== Sus scrofa LOC110257570 – TRPM8 channel-associated factor 2 isoform X1 ==

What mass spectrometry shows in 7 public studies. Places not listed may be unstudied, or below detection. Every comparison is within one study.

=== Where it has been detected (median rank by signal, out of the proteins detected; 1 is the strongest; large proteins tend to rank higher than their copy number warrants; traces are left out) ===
duodenum | no. 910 of 3500 (1 study)
jejunum | no. 980 of 3500 (1 study)
liver | no. 1400 of 5600 (1 study)
pancreas | no. 2200 of 6000 (1 study)
IPEC-J2 cells (Sus scrofa with Salmonella enterica) | no. 1300 of 2100 (1 study)
endometrium | no. 3000 of 5100 (1 study)
lung | no. 4200 of 6100 (1 study)
anterior pituitary cells | no. 4400 of 6400 (1 study)